**Vang-like protein 2 (Vangl2), Mus musculus**

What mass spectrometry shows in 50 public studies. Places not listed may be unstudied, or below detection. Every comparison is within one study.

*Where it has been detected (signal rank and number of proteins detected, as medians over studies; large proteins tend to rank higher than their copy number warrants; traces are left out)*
• full-grown oocytes: rank 53 of 4200 (1 study)
• spinal cord stem cell cultures: rank 2000 of 4900 (1 study)
• neocortex: rank 2400 of 5100 (1 study)
• posterior presomitic mesoderm: rank 2900 of 7400 (1 study)
• primary neurons: rank 3400 of 9200 (1 study)
• cortical neurons: rank 2800 of 6000 (5 studies, 2500 to 3400)
• cortical neurons (Mus musculus with West Nile virus): rank 2600 of 4800 (1 study)
• head: rank 2900 of 5800 (1 study)
• embryo head: rank 3300 of 7400 (1 study)
• anterior presomitic mesoderm: rank 3300 of 7500 (1 study)
• mIMCD3 cells: rank 2900 of 5400 (1 study)
• somites: rank 3400 of 7500 (1 study)
• spinal cord neural stem cells: rank 2900 of 5400 (1 study)
• hippocampal neurons: rank 3400 of 7300 (2 studies, 2900 to 4000)
• embryonic cerebral cortex: rank 3400 of 6200 (2 studies, 2800 to 4000)
• LM3 cells: rank 3400 of 5800 (1 study)
• MH22a cells: rank 3600 of 6300 (1 study)
• cortical cultures: rank 3000 of 4200 (1 study)
• embryo: rank 3600 of 5700 (1 study)
• paw skin: rank 4000 of 6900 (2 studies, 3900 to 4100)
• brain: rank 4500 of 7800 (3 studies, 3400 to 6300)
• kidney: rank 4300 of 6800 (1 study)
• hippocampus: rank 4800 of 8000 (2 studies, 4300 to 5200)
• cerebral cortex: rank 4400 of 6600 (3 studies, 1800 to 6000)
• thalamus: rank 5300 of 8800 (1 study)
• B16-F10 cells: rank 4900 of 7400 (1 study)
• brain endothelial cells: rank 4900 of 7200 (1 study)
• embryonic stem cells: rank 5000 of 7200 (1 study)
• forebrain: rank 5200 of 7600 (1 study)
• striatum: rank 5400 of 7800 (1 study)
• kidney glomerulus: rank 5700 of 8800 (1 study)
• glomeruli: rank 6300 of 9700 (1 study)

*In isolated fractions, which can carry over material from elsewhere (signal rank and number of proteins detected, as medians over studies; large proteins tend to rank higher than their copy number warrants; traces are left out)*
• neocortex, polysomes: rank 200 of 2000 (1 study)
• B16-F10 cells, protein aggregates: rank 230 of 1400 (1 study)
• neocortex, 80S ribosomes: rank 380 of 2200 (1 study)

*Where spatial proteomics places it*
• plasma membrane: cortical neurons, E14TG2a cells

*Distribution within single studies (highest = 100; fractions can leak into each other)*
• fractions of neural stem cells: nucleus 100, whole 47, cytosol 27

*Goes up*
• mouse embryonic stem cell-derived gastruloids; 72 h vs 0 h: 2.1-fold (n=3)
• mouse embryonic stem cell-derived gastruloids; 96 h vs 0 h: 2.5-fold (n=3)
• mouse embryonic stem cell-derived gastruloids; 120 h vs 0 h: 4.2-fold (n=3)

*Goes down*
• brain of C57BL/6J mice; 4 weeks vs 1 week of age: 4.1-fold (n=9)
• mouse embryonic stem cells (E14TG2a) differentiated towards epiblast-like cells; 48 h of epiblast-like cell induction vs untreated: 1.8-fold (n=4)
• kidney of C57BL/6J mice; 4 weeks vs 1 week of age: 4.2-fold (n=10)
• back skin of adult mice; imiquimod with vehicle gel vs vehicle gel only: 3-fold (n=6)

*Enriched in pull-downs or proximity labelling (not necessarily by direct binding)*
• streptavidin pull-downs of biotinylated proteins from cortex of adult mice with astrocyte-specific AAV expression; astrocyte TurboID pull-down vs tdTomato control pull-down, both PBS-injected: quantified only in TurboID PBS (n=3)
• streptavidin pull-downs of V5-FZD4-BioID from mouse bEnd.3 brain endothelial cells vs streptavidin pull-downs of GFP-BioID from mouse bEnd.3 brain endothelial cells; FZD4-BioID pull-down vs GFP-BioID pull-down: quantified only in FZD4 bait (n=2)
• biotin-poly-dG (15-mer) pull-downs from brain lysate of 16-week-old C57BL/6J mice vs biotin-poly-dA (15-mer) pull-downs from brain lysate of 16-week-old C57BL/6J mice; poly-dG pull-down vs poly-dA pull-down: 13-fold (n=2)
• streptavidin pull-downs from brainstem of adult mice; TH-Cre;Rosa26-TurboID biotinylated-protein pull-down vs wild-type without TurboID: quantified only in TurboID mice (n=3)
• BioID streptavidin pull-downs from cultured mouse cortical neurons; PSD95 BioID pull-down vs luciferase BioID control: 3.2-fold (n=3)
• biotinylated proteins captured from hippocampal CA1 pyramidal neurons of mice; PSD95 intrabody-TurboID vs control TurboID, wild-type mice, 1 month: 3.6-fold (n=4)
• biotinylated proteins captured from hippocampal CA1 pyramidal neurons of mice; PSD95 intrabody-TurboID vs control TurboID, wild-type mice, 6 months: quantified only in WT 6m PSD95 (n=4)
• biotinylated proteins captured from hippocampal CA1 pyramidal neurons of mice; PSD95 intrabody-TurboID vs control TurboID, AppNL-G-F mice, 6 months: 2.5-fold (n=4)
• biotinylated proteins captured from hippocampal CA1 of mice; PSD95-TurboID in stratum oriens vs control TurboID: quantified only in Stratum oriens (n=4); this study has 2 more such comparisons

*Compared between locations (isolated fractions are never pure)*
• mouse neural stem cells; nucleus vs whole cell input: 2-fold higher (n=4)
• mouse neural stem cells; nucleus vs cytosol: 3.4-fold higher (n=4)